Exo/endonuclease G (EXOG), Bos taurus

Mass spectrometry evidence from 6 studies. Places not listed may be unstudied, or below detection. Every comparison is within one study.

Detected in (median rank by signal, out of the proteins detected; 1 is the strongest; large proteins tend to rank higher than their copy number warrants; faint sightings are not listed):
- 8-12 cell embryo [no. 480 of 1600 (1 study)]
- 4-6 cell embryo [no. 640 of 1600 (1 study)]
- blastocyst [no. 980 of 2000 (1 study)]
- embryo [no. 1000 of 1700 (1 study)]
- kidney [no. 1900 of 5200 (1 study)]
- arcuate nucleus [no. 1900 of 4300 (1 study)]
- myoblasts [no. 2600 of 4800 (1 study)]

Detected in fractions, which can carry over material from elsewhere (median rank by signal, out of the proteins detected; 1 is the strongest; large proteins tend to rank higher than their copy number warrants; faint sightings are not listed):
- heart, mitochondria [no. 820 of 3500 (1 study)]